Title: Anti-FLAG pull-down of endogenously tagged Ncaph2 from mouse embryonic stem cells, compared with untagged cells

A double FLAG tag was added by CRISPR genome editing to the end of both copies of the endogenous Ncaph2 gene in mouse E14 embryonic stem cells. Ncaph2 is the kleisin subunit of condensin II, a chromosome-compacting complex. Anti-FLAG immunoprecipitates from whole-cell extracts of the tagged cells were compared with those from untagged parental cells by label-free mass spectrometry, with no crosslinking.

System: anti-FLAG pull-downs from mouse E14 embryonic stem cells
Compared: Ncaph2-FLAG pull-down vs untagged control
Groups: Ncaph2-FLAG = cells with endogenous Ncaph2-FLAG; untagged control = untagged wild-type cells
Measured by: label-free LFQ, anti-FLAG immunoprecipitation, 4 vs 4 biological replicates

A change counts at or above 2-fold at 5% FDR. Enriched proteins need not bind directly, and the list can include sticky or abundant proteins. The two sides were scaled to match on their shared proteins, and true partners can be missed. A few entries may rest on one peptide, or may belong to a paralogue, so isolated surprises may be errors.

Of 1497 proteins compared, 6 were enriched.

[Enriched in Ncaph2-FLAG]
gene name,fold
Ncaph2,4500-fold
Ncapd3,610-fold
Ncapg2,520-fold
Mcph1,270-fold
Smc2,32-fold
Smc4,28-fold

Enriched proteins include the five condensin II subunits together with Mcph1 (microcephalin), a known condensin II binding partner. The study found that SWI/SNF subunits were not significantly enriched in this tag-based pull-down.